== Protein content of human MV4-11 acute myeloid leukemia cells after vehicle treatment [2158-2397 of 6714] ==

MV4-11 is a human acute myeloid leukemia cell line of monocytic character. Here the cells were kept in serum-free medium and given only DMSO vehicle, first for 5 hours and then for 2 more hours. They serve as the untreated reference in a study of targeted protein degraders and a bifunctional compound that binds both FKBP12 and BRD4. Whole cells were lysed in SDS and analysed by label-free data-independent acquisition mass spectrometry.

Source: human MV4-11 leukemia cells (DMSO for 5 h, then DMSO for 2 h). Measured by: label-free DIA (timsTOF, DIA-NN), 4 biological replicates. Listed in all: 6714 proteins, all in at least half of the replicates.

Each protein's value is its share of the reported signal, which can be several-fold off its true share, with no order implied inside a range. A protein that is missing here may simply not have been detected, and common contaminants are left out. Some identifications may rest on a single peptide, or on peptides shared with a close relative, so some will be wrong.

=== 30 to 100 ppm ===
* ACBD5
* ACOT9
* ACP3
* ACYP1
* ADPGK
* ADRM1
* AHCTF1
* AKAP17A
* AKT1
* ANKHD1
* AP2A2
* APOBEC3C
* ARF4
* ASAH1
* ASH2L
* ATAD2B
* ATM
* ATP5IF1
* ATP6V0C
* ATP6V1D
* ATXN3
* BABAM1
* BAK1
* BORCS5
* BPNT2
* BRD4
* BUD31
* C8orf82
* CASP1
* CCNK
* CD74
* CDK9
* CERS2
* CHAF1B
* CLASP2
* CLTB
* COMMD5
* COPS3
* COPS6
* COPS7B
* COX7A2L
* CSNK1G2
* CSNK2B
* CTPS2
* CUL4A
* CUL5
* CXorf38
* CYB5R1
* DAGLB
* DCAF7
* DDX47
* DENND10
* DERA
* DIDO1
* DIP2B
* DR1
* EED
* EIF2B1
* EIF2B2
* EMC2
* EMD
* EPB41L3
* ERAP1
* EXOC2
* EXOC7
* EXOC8
* EXOSC5
* FAM114A2
* FCGR1A
* FGD3
* FNBP1
* G3BP2
* GALNT1
* GID8
* GIT1
* GMPR2
* GRIPAP1
* HACD3
* HDDC2
* HDGFL2
* HEBP1
* HGS
* HTATIP2
* IFI30
* IGFLR1
* INPP5D
* INTS11
* IRF5
* ITGA4
* JUND
* KLC1
* KPNA6
* LAS1L
* LAT2
* LDLR
* LSM12
* LSM2
* LSM4
* LYRM7
* MACF1
* MAIP1
* MAP2K1
* MAPKAPK2
* MAX
* MCMBP
* MDC1
* MGST1
* MRC2
* MRI1
* MRPL1
* MRPL22
* MRPL23
* MRPL44
* MRPL45
* MRPL57
* MRPS16
* MRRF
* MT-CO1
* MT-ND4
* MTHFD1L
* MTHFD2
* MVK
* MYCBP2
* MYO1C
* NARS2
* NBN
* NCAPD2
* NCBP3
* NCF1
* NELFCD
* NFYC
* NIFK
* NLN
* NME3
* NOSIP
* NPC1
* NUMB
* OPA3
* ORMDL3
* PAAF1
* PCCA
* PCYT1A
* PDPR
* PDXDC1
* PEX5
* PLBD2
* PLEK
* PLEKHA4
* PLXNA1
* PMM2
* POLD2
* POLD3
* POLDIP3
* POLR2A
* POLR2H
* PPAT
* PPM1A
* PPP1R10
* PPP2R5D
* PPP6R3
* PRCP
* PREX1
* PRKAG1
* PRKRA
* PRRC2C
* PTGES3
* PTPRE
* PYM1
* QSOX1
* RAB5A
* RABGGTA
* RAC3
* RASSF2
* RBBP5
* RBM26
* RBM8A
* RFLNB
* RIC8A
* RILPL2
* RNASEH2A
* RNF213
* RPL7L1
* RRP9
* RRS1
* RTCA
* RTN3
* SAP30BP
* SAR1B
* SART1
* SETD3
* SF3B6
* SIN3A
* SKIC8
* SLC2A3
* SMARCC2
* SNX17
* SPAG9
* SPRYD4
* SPTLC1
* SPTLC2
* SREK1
* SRRM1
* SSBP4
* STAMBP
* STAT2
* STAT6
* STAU1
* STX8
* SUCLA2
* SUGP2
* SUZ12
* TAX1BP1
* TBC1D9B
* TBCD
* TBL1XR1
* TESC
* TEX264
* THYN1
* TIMM22
* TIPRL
* TLE3
* TM9SF3
* TMEM160
* TOMM22
* TRIM21
* TRIP12
* TTC9C
* TUBGCP3
* TYMS
* UBTF
* UBXN6
* USP47
* UTP6
* UXS1
* UXT
* VPS11
* WFIKKN2
* XRCC4
* YTHDF3
* ZC3H15